TG 16:0_42:8

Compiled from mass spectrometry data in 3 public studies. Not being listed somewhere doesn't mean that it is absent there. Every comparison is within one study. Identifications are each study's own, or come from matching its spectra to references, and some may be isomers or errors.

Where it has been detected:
- T3M4 cells (Homo sapiens) — 1 study
- liver (Mus musculus) — 1 study
- liver tumor (Mus musculus) — 1 study

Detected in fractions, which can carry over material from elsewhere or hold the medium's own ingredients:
- SH-SY5Y cells, endolysosomes (Homo sapiens) — 1 study

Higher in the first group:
- high fat diet vs control diet, both PBS injected — liver of adult male C57BL/6N mice — 5.7× (n=4)